== Protein composition of normal rat colon tissue (rows 1–258 of 1812) ==

Whole colon was taken from untreated rats that served as healthy controls in a study of experimental colitis, and its proteins were measured by label-free mass spectrometry. The colon wall combines an inner epithelial lining with thick layers of smooth muscle and connective tissue, so both cell types contribute to the protein profile.

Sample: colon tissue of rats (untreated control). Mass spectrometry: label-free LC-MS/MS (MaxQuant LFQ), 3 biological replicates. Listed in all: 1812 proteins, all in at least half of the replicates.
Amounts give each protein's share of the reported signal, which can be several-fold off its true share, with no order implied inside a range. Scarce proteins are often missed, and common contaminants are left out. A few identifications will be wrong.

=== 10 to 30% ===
Actg2.

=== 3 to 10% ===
Alb; Flna; Hba1; Myh11.

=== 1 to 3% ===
Actb; Cnn1; Des; Hbb; Hist1h2bl; Krt19; Krt8; Myl6; Tagln; Tpm1.

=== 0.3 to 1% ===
Actn1; Actn4; Adh1; Ahnak; Anxa2; Atp5f1a; Atp5f1b; Ckb; Col1a1; Col1a2; Col6a1; Col6a2; Csrp1; Dstn; Eef1a1; Flnc; Gapdh; H2az1; H4c2; Hspa8.
Lmna; Myh9; Myl9; Ppia; Selenbp1; Tln1; Tuba1b; Tubb4b; Vcl.

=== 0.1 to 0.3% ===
A1i3; Aco2; Acta2; Actc1; Agr2; Aldh2; Aldoa; Anxa6; Atp1a1; Ca1; Ca2; Cald1; Calm3/Calm2/Calm1; Calr; Cap1; Cavin1; Cfl1; Ckmt1; Clca1; Cltc.
Col6a5; Dcn; Dpysl2; Eef2; Ehd2; Eno1; Ethe1; Fbn1; Fcgbp; Fga; Fgb; Fgg; Fhl1; Fn1; Glud1; H1-4; H2aj/H2ac25; H3-3b; Hmgcs2; Hnrnpa2b1.
Hnrnpa3; Hnrnpk; Hsp90ab1; Hsp90b1; Hspa1b/Hspa1a; Hspa5; Hspd1; Hspg2; Idh2; Iqgap1; Ldha; Lgals1; Lgals4; LOC102556347; LOC103694855; Lpp; Lum; Mdh1; Mdh2; Muc2.
Myh14; Mylk; Nans; P11517 (Hemoglobin subunit beta-2); P4hb; Pdia3; Pgk1; Pgm5; Pkm; Plec; Postn; Prdx1; S100a6; Slc25a5; Sptan1; Sptbn1; Synm; Tf; Tgm2; Tkt.
Tmsb4x; Tpi1; Tpm3; Txn; Vdac1; Vim; Wdr1; Ywhae; Ywhaz.

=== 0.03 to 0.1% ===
A1m; Acaa2; Acadl; Acat1; Acsf2; Actr3; Ahcy; Akr1b1; Aldh9a1; Anxa1; Anxa4.
Anxa5; Aoc3; Arhgdia; Aspn; Atp1b1; Atp2a2; Atp5pd; Atp5po; C3; Capzb; Cav1.
Cdh17; Col14a1; Col4a2; Coro1c; Cox4i1; Cox5a; Cox6b1; Cs; Ctnna1; Cycs; Dync1h1.
Eif4a1; Eif5a; Epcam; Etfa; Etfb; Fermt2; Flnb; Gda; Gdi2; Gfpt1; Gmds.
Got2; Gpi; Gstm2; Gstp1; Hadh; Hadha; Hbb-b1; Hmgb1; Hnrnpf; Hnrnpl; Hnrnpm.
Hnrnpu; Hpx; Hsp90aa1; Hspa9; Hspb1; Hspe1; Idh1; Ilk; Itgb1; Krt7; Lamc1.
Lgals3; Lmnb1; Lta4h; Mcpt2; Msn; Mt-co2; Mvp; Ndufs1; Nid1; Nme2; Nnt.
Ogdh; Ogn; P01835 (Ig kappa chain C region, B allele); P98089 (Intestinal mucin-like protein); Palld; Park7; Pdlim3; Pdlim7; Pebp1; Pgam1; Pnp.
Ppp1cb; Ppp2r1a; Prdx2; Prdx6; Prelp; Psap; Pygb; Rack1; Ran/Rasl2-9; Rplp0; Rplp2.
Rps27a/Uba52/Ubb/…; Rpsa; Sdha; Serpinh1; Slc25a1; Slc25a3; Smtn; Sod1; Sqor; Sri; Synpo2.
Tagln2; Taldo1; Tcp1; Tes; Tgfbi; Tns1; Tubb5; Uba1; Ugdh; Uqcrc1; Uqcrc2.
Vcp; Vdac2; Vil1; Ywhaq.

The most abundant proteins are smooth-muscle contractile components such as enteric gamma-actin, myosin-11, filamin A, transgelin, desmin and calponin, reflecting the muscular wall of the colon. Epithelial keratins 8 and 19 are also prominent. Hemoglobin and albumin rank high, probably because the tissue contains blood.